== Canis lupus AP1M2 – AP-1 complex subunit mu-2 ==

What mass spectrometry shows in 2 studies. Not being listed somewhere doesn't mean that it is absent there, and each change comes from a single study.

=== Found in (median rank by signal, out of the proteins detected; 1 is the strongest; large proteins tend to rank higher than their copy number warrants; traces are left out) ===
• SI-6 cells (Canis lupus familiaris with Influenza A virus): no. 910 of 1300 (1 study)

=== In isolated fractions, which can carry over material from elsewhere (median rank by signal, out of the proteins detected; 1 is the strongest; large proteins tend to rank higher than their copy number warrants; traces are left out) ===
• proximal colon, mucus: no. 720 of 3200 (1 study)
• distal colon, mucus: no. 1100 of 3600 (1 study)